**Aminoglycoside phosphotransferase domain-containing protein (PA1829) in Pseudomonas aeruginosa**

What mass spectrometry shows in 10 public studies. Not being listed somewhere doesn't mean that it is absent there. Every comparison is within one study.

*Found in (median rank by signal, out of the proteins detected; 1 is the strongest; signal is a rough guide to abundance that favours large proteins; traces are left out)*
• cultured cells [#1100 of 3100 (8 studies, middle half 800 to 2000)]
• cultured cells (Pseudomonas aeruginosa with Pseudomonas phage WCHPA-P1) [#1600 of 3400 (1 study)]
• cultured cells (Pseudomonas aeruginosa with Pseudomonas phage phiKZ) [#2000 of 3300 (1 study)]

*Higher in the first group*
• Pseudomonas aeruginosa clinical isolate LESB58 grown in cation-adjusted Mueller-Hinton broth | hydrogen peroxide (2 h) vs untreated 2 h control | 2.9x (n=4)

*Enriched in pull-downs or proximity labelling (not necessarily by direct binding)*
• probe-labelled, biotin-enriched proteins from Pseudomonas aeruginosa PAO1 cells | heme probe IW39 vs DMSO, cells grown in LB medium | 2.7x (n=4)
• probe-labelled, biotin-enriched proteins from Pseudomonas aeruginosa PAO1 cells | heme probe IW28 vs DMSO | 2.7x (n=4)